== CTHT_0069940 – RNA recognition motif-containing protein, Chaetomium thermophilum [G0SHG5] ==

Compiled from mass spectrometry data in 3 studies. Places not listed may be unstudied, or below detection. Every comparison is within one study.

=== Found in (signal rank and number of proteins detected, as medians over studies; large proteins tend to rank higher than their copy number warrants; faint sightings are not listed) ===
  mycelium  no. 1000 of 3700 (1 study)
  cultured cells  no. 1200 of 5000 (1 study)

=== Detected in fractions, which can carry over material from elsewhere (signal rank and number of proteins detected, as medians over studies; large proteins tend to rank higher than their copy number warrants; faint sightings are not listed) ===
  cultured cells, high-molecular-weight SEC fractions  no. 850 of 3000 (1 study)